Adamtsl3, ADAMTS-like 3, Mus musculus

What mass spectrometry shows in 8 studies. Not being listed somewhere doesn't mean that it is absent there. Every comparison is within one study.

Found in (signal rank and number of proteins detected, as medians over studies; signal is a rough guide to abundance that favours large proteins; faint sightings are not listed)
fibroblasts [rank 3900 of 7900 (1 study)]
thoracic aorta [rank 4100 of 7900 (1 study)]
kidney glomerulus [rank 4500 of 8800 (1 study)]
ML-1 cells [rank 4900 of 7000 (1 study)]

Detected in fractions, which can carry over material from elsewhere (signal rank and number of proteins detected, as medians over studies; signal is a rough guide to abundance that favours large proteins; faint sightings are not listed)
dermal fibroblasts, extracellular matrix [rank 45 of 250 (1 study)]
9091 pancreatic cancer cells, culture medium [rank 810 of 2700 (1 study)]

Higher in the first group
CMTR1 conditional knockout (Emx1-Cre) vs wild type [hippocampus of 10-week-old male mice]: 1.6-fold (n=4)

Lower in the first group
trametinib plus nintedanib (3 days) vs untreated [secreted proteins in concentrated culture supernatant of mouse 9091 pancreatic cancer cells]: 14-fold (n=3)
trametinib plus nintedanib (7 days) vs untreated [secreted proteins in concentrated culture supernatant of mouse 9091 pancreatic cancer cells]: 5.7-fold (n=3)

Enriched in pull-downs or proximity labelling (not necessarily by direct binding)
Twinkle-K320E-APEX2 vs empty vector [APEX2 proximity-labelling streptavidin pull-downs from mouse C2C12 myoblasts]: quantified only in K320E-APEX2 (n=3)